# LOC100499664, Proteasome subunit beta, Glycine max

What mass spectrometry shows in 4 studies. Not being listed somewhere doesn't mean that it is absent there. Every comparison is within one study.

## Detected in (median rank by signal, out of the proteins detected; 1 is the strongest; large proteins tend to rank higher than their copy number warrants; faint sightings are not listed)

• root — rank 510 of 5500 (1 study)
• radicle — rank 670 of 3100 (1 study)
• tofu — rank 670 of 1300 (1 study)
• miso (microbial community with Glycine max) — rank 670 of 1200 (1 study)
• leaf — rank 950 of 1900 (1 study)